== anapc2 (Anaphase-promoting complex subunit 2) in Danio rerio ==

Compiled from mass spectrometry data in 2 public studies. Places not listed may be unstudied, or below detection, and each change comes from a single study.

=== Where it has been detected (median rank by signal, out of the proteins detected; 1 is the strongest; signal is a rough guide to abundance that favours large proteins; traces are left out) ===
• sperm  #2800 of 4700 (1 study)
• PAC2 cells  #4100 of 6400 (1 study)

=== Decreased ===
• zebrafish PAC2 embryonic cell line cultured cells | day 28 (late stationary phase) vs day 4 (early exponential phase) | 1.8× (n=3)